Title: murQ (N-acetylmuramic acid 6-phosphate etherase), Escherichia coli

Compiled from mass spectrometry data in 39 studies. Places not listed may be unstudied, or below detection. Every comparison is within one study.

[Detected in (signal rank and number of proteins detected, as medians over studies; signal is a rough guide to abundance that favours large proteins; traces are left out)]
cultured cells (Escherichia coli with Escherichia virus T7): rank 710 of 2700 (1 study)
cultured cells: rank 940 of 2000 (32 studies, middle half 770 to 1100)
cultured cells (Escherichia coli with Piromyces finnis): rank 1000 of 1600 (1 study)
cultured cells (Escherichia coli with Escherichia phage hildybeyeler): rank 1400 of 2400 (1 study)
biofilm: rank 1500 of 2500 (1 study)

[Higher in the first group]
fur ryhB double deletion vs wild type, aerobic growth — Escherichia coli K-12 MG1655 cells grown in MOPS glucose minimal medium — 4.4-fold (n=3)
hfq deletion vs wild type — Escherichia coli K-12 MG1655 cells grown in Gutnick minimal medium and nitrogen-starved for 24 h — 1.5-fold (n=3)
K4M* strain vs K4e parental strain — engineered formatotrophic Escherichia coli K4 strains — 4.5-fold (n=3)
evolved K4Me1 vs K4e parental strain — engineered formatotrophic Escherichia coli K4 strains — 4.4-fold (n=3)
stationary phase (22 h) vs exponential phase (3 h) — Escherichia coli BLR(DE3) cells grown in Luria Bertani broth — 1.7-fold (n=5)

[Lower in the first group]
aerobic vs anaerobic growth, wild type — Escherichia coli K-12 MG1655 cells grown in MOPS glucose minimal medium — 18-fold (n=3)
lon E240K suppressor vs rnpA49 parent, both at 40 C — Escherichia coli K-12 MG1655 cultures — 1.4-fold (n=2)
2,2'-dipyridyl (iron chelation) vs no chelator, in tusA deletion — Escherichia coli BW25113 cells grown anaerobically in LB with nitrate — 1.7-fold (n=3)

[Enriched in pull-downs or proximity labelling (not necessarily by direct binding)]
phosphohistidine analog probe pull-down vs methyl control probe pull-down — photoaffinity probe streptavidin pull-downs from Escherichia coli K-12 lysate — 18-fold (n=3)